## PC O-18:0_16:0

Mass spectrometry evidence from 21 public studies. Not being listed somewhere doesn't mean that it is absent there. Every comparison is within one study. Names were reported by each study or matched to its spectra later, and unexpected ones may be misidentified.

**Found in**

MIA PaCa-2 cells (Homo sapiens)  3 studies
blood plasma (Homo sapiens)  2 studies
PANC-1 cells (Homo sapiens)  2 studies
brain (Mus musculus)  2 studies
1771 cells (Canis lupus familiaris)  1 study
17CM98 cells (Canis lupus familiaris)  1 study
Abram cells (Canis lupus familiaris)  1 study
Bliley cells (Canis lupus familiaris)  1 study
C2 cells (Canis lupus familiaris)  1 study
CML10C2 cells (Canis lupus familiaris)  1 study
CML6M cells (Canis lupus familiaris)  1 study
CMT12 cells (Canis lupus familiaris)  1 study
CMT27 cells (Canis lupus familiaris)  1 study
CTAC cells (Canis lupus familiaris)  1 study
Cindy-HSA cells (Canis lupus familiaris)  1 study
D17 cells (Canis lupus familiaris)  1 study
DH82 cells (Canis lupus familiaris)  1 study
Den-HSA cells (Canis lupus familiaris)  1 study
Gracie cells (Canis lupus familiaris)  1 study
HMPOS cells (Canis lupus familiaris)  1 study
Jones cells (Canis lupus familiaris)  1 study
McKinley cells (Canis lupus familiaris)  1 study
Moresco cells (Canis lupus familiaris)  1 study
Nike cells (Canis lupus familiaris)  1 study
OS24 cells (Canis lupus familiaris)  1 study
OSA8 cells (Canis lupus familiaris)  1 study
PARKS cells (Canis lupus familiaris)  1 study
SB cells (Canis lupus familiaris)  1 study
STSA-1 cells (Canis lupus familiaris)  1 study
Tyler1 cells (Canis lupus familiaris)  1 study
Tyler2 cells (Canis lupus familiaris)  1 study
Yamane cells (Canis lupus familiaris)  1 study
skeletal muscle (Danio rerio)  1 study
HEK293 cells (Homo sapiens)  1 study
K562 cells (Homo sapiens)  1 study
tongue (Homo sapiens)  1 study
subcutaneous adipose tissue (Homo sapiens)  1 study
visceral adipose tissue (Homo sapiens)  1 study
A549 cells (Homo sapiens)  1 study
A549 cells (Homo sapiens with Rickettsia parkeri)  1 study
HCT116 spheroids (Homo sapiens)  1 study
HT-29 spheroids (Homo sapiens)  1 study
aortic valve (Homo sapiens)  1 study
U2OS cells (Homo sapiens)  1 study
RCC4 cells (Homo sapiens)  1 study
dorsolateral prefrontal cortex (Homo sapiens)  1 study
C2C12 cells (Mus musculus)  1 study
kidney (Mus musculus)  1 study
small intestine (Mus musculus)  1 study
testis (Mus musculus)  1 study
bone marrow myeloid cells (Mus musculus)  1 study
CD8+ T cells (Mus musculus)  1 study
bone marrow-derived macrophages (Mus musculus)  1 study
liver (Mus musculus)  1 study

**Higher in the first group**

calcific vs mildly diseased section [tricuspid aortic valve tissue from female patients with fibro-calcific aortic valve disease]: 2-fold (n=6)

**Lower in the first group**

LPS plus IFNγ vs untreated [bone marrow-derived macrophages from mice]: 2.9-fold (n=4)
phosphoethanolamine (1 day) vs control medium [activated OT-I CD8+ T cells from mice expanded in culture]: 5.6-fold (n=5)
phosphoethanolamine (3 days) vs control medium [activated OT-I CD8+ T cells from mice expanded in culture]: 5.8-fold (n=5)
phosphoethanolamine (5 days) vs control medium [activated OT-I CD8+ T cells from mice expanded in culture]: 6.2-fold (n=5)
1000 nM methotrexate (24 h) vs vehicle [human K562 cells]: 2.1-fold (n=10)
gemcitabine-resistant vs control [human Panc1 pancreatic ductal adenocarcinoma cells]: 2-fold (n=3)